## Anti-V5 pull-down of V5-tagged STAT2 from interferon-treated human A549 cells

STAT2 is a transcription factor of the type I interferon pathway. With STAT1 and IRF9 it forms the ISGF3 complex that switches on interferon-stimulated genes. Human A549 cells expressing doxycycline-induced V5-tagged STAT2 were pre-treated with interferon-alpha, and the tagged protein was captured on anti-V5 beads. The comparison is against V5-tagged EGFP.

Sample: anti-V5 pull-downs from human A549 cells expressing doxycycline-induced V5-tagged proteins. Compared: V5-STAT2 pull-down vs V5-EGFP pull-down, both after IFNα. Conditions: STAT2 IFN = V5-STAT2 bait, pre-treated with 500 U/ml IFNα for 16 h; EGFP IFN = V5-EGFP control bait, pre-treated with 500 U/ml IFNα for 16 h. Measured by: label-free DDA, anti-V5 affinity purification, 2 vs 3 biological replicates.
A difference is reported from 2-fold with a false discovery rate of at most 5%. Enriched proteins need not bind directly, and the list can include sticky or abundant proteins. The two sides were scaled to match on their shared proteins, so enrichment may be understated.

Of 140 proteins tested, 1 was enriched.

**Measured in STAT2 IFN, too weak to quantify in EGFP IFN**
STAT2 (Signal transducer and activator of transcription 2) | 2/2 replicates

STAT2 itself is enriched; its known ISGF3 partners STAT1 and IRF9 did not pass the enrichment test in this pull-down.